# Mus musculus Nktr NK-tumor recognition protein [P30415]

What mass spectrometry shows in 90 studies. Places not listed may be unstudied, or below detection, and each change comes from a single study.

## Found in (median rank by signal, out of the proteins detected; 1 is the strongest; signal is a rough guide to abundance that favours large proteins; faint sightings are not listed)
T cells; #890 of 7400 (1 study)
muscle stem cells; #1100 of 6900 (1 study)
cortical GFP-negative cells; #1000 of 3900 (2 studies, 880 to 1200)
nucleus pulposus; #1200 of 4300 (1 study)
cytotoxic T cells; #1800 of 6800 (3 studies, 1700 to 4400)
cardiac outflow tract; #1800 of 6200 (1 study)
pancreatic epithelial cells; #2300 of 5400 (1 study)
thymus; #2800 of 7900 (2 studies, 900 to 4600)
kidney tubules; #2500 of 6100 (2 studies, 2200 to 2800)
mIMCD3 cells; #2400 of 5400 (1 study)
ovary; #3100 of 7900 (1 study)
embryonic fibroblasts; #2900 of 6800 (6 studies, 2200 to 4400)
round spermatids; #2900 of 7000 (1 study)
mast cells; #3000 of 6600 (1 study)
testis; #3200 of 7800 (2 studies, 2500 to 4000)
Th17 cells; #2900 of 6000 (1 study)
lymph node T cells; #3200 of 7000 (1 study)
RAW264.7 cells; #2300 of 3700 (2 studies, 620 to 4000)
B cells; #3200 of 6800 (2 studies, 2600 to 3800)
lung adenocarcinoma cells; #2900 of 5500 (1 study)
cancer-associated fibroblasts; #2900 of 5500 (1 study)
embryo head; #3400 of 7400 (1 study)
MutuDC cells; #3300 of 6400 (1 study)
B16-F10 cells; #3700 of 7400 (1 study)
spleen B cells; #3400 of 5900 (2 studies, 3100 to 3600)
MH22a cells; #3500 of 6300 (1 study)
colon epithelial cells; #3800 of 7300 (2 studies, 3000 to 4600)
marginal zone B cells; #3100 of 4900 (1 study)
splenic marginal zone B cells; #3100 of 4900 (1 study)
brain; #4100 of 8400 (2 studies, 1700 to 6500)
CD8+ T cells; #3700 of 6900 (8 studies, middle half 3000 to 4400)
activated B cells; #4000 of 7800 (2 studies, 3700 to 4300)
naive CD4+ T cells; #3100 of 4500 (1 study)
colon epithelium (Mus musculus with Citrobacter rodentium); #3700 of 6300 (1 study)
activated CD4+ T cells; #3200 of 4800 (1 study)
embryonic stem cells; #4000 of 7200 (3 studies, 2900 to 4900)
somites; #4300 of 7800 (1 study)
bone marrow inflammatory monocytes; #4000 of 6700 (1 study)
posterior presomitic mesoderm; #4300 of 7800 (1 study)
anterior presomitic mesoderm; #4400 of 7800 (1 study)
blood progenitor cells; #4500 of 8300 (1 study)
striatum; #4400 of 7800 (1 study)
lung; #4800 of 9100 (3 studies, 2500 to 5300)
microglia; #4700 of 8500 (2 studies, 4300 to 5000)
CD4+ T cells; #4300 of 7100 (5 studies, 3800 to 5100)
BMA3.1A7 cells; #3900 of 5500 (1 study)
spermatocytes; #4500 of 7000 (1 study)
spinal cord macrophages; #5100 of 8400 (1 study)
pluripotent stem cells; #4700 of 7000 (1 study)
Th2 cells; #4900 of 7200 (2 studies, 4800 to 4900)
IMG microglial cells; #5200 of 7700 (2 studies, 4700 to 5600)
cortical neurons; #5500 of 8600 (1 study)
primary neurons; #6300 of 9200 (1 study)

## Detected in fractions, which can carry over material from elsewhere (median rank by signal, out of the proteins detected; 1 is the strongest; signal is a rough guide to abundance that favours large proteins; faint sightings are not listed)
embryonic stem cells, chromatin; #1900 of 7900 (1 study)

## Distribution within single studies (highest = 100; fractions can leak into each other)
fractions of neural stem cells: cytosol 100, whole 51, nucleus 36

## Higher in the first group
primary B cells from mouse lymph nodes | activated vs naive | 3.9-fold (n=3)
CD19+ B cells sorted from lymph nodes of adult C57BL/6 mice | LPS and IL-4 (24 h) vs naive | 1.5-fold (n=3)
immortalised bone marrow-derived macrophages (iBMDM) from mice, control sgRNA | LPS (12 h) vs untreated | quantified only in WT LPS 12 h (n=4)
intestinal epithelial cells isolated from the colon of mice | wild-type Citrobacter rodentium infection vs uninfected | 1.4-fold (n=2)
liver of male C57BL/6 mice | CCl4 vs olive oil control | 1.4-fold (n=3)
allograft tumors of mouse melanoma cells grown in C57BL/6 mice | Ndufs4 knockout vs non-targeting control | 1.6-fold (n=4)
sorted male germ cells from mouse testis | round spermatids vs late diplotene spermatocytes | 1.6-fold (n=3)

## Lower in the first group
mouse embryonic fibroblasts and early iPSC colonies during reprogramming with Yamanaka factors | day 3 vs day 0 of reprogramming, CYLD-deficient | 2.3-fold (n=3)
mouse embryonic stem cell-derived gastruloids | 72 h vs 0 h | quantified only in 0 h (n=3)
liver of male C57BL/6 mice | NPLC0393 vs no NPLC0393, both with CCl4 | 1.5-fold (n=3)
cultured primary mouse mast cells | IgE, IL-4 and IL-33 vs untreated | 1.8-fold (n=4)
mouse MBEC4 brain microvascular endothelial cells | low arginine vs normal arginine medium, both with GCN2iB | 1.6-fold (n=3)
testis of six-week-old male C57 mice | NHWD870 (4 mg/kg, 3 weeks) vs untreated | 1.7-fold (n=3)

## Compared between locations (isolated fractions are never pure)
Mus musculus nuclear extract | lung vs liver, ZT7 | 2.4-fold lower (n=3)
mouse neural stem cells | nucleus vs cytosol | 2.8-fold lower (n=4)

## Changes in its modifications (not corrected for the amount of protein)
S1148 phosphorylation (P30415): mouse Ba/F3 pro-B cells expressing JAK2 V617F | Ybx1 shRNA knockdown vs non-targeting shRNA | 1.6-fold lower (n=4)
S1195 phosphorylation (P30415): mouse 3T3-L1 adipocytes differentiated in culture | chronic insulin vs untreated, both insulin-stimulated | 1.5-fold higher (n=4)
S243 phosphorylation (P30415): mouse Ba/F3 pro-B cells expressing JAK2 V617F | Ybx1 shRNA knockdown vs non-targeting shRNA | 1.7-fold lower (n=4)
S244 phosphorylation (P30415): mouse Ba/F3 pro-B cells expressing JAK2 | JAK2 V617F vs wild-type JAK2, both untreated | 2-fold higher (n=4)
S255 phosphorylation (P30415): mouse Ba/F3 pro-B cells expressing JAK2 V617F | Ybx1 shRNA knockdown vs non-targeting shRNA | 2-fold higher (n=4)
S394 phosphorylation (P30415): mouse Ba/F3 pro-B cells expressing JAK2 V617F | Ybx1 shRNA knockdown vs non-targeting shRNA | 1.6-fold lower (n=4)
S468 phosphorylation (P30415): mouse 3T3-L1 adipocytes differentiated in culture | dexamethasone vs untreated, both unstimulated | 3.1-fold higher (n=4)
S468 phosphorylation (P30415): mouse Ba/F3 pro-B cells expressing JAK2 | JAK2 V617F vs wild-type JAK2, both untreated | 2-fold lower (n=4)
S764 phosphorylation (P30415): hippocampus of adult male C57BL/6N mice | pilocarpine-induced status epilepticus vs mock treatment, both 4 h after, diazepam given to both | 1.3-fold higher (n=4)
S862 phosphorylation (P30415): mouse Ba/F3 pro-B cells expressing JAK2 | JAK2 V617F vs wild-type JAK2, both untreated | quantified only in WT untreated (n=4)
S862 phosphorylation (P30415): mouse Ba/F3 pro-B cells expressing JAK2 | EPO vs untreated, wild-type JAK2 | quantified only in WT untreated (n=4)
S958 phosphorylation (P30415): mouse 3T3-L1 adipocytes differentiated in culture | chronic insulin vs untreated, both insulin-stimulated | 1.9-fold lower (n=4)
T253 phosphorylation (P30415): mouse Ba/F3 pro-B cells expressing JAK2 | EPO vs untreated, wild-type JAK2 | 1.5-fold lower (n=4)
T253 phosphorylation (P30415): mouse Ba/F3 pro-B cells expressing JAK2 | ruxolitinib and EPO vs EPO alone, wild-type JAK2 | 1.7-fold higher (n=4)